== Cricetulus griseus I79_006080 Vacuolar proton pump subunit B ==

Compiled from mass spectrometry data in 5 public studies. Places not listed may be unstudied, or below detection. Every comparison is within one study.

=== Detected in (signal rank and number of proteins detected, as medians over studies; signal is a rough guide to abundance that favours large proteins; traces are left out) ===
  CHO-K1 cells — no. 500 of 4400 (3 studies, 420 to 980)
  CHO-K1GS cells — no. 1700 of 4700 (1 study)

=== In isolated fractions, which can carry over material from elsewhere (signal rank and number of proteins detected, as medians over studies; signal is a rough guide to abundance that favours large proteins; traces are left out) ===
  CHO cells, subcellular fractions pooled — no. 540 of 4600 (1 study)
  CHO cells, culture medium — no. 370 of 1400 (1 study)

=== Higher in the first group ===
  non-antibody-producing CHO-K1GS cells grown in shake-flask culture | stationary phase (168 h) vs exponential growth phase (96 h) | 1.7x (n=4)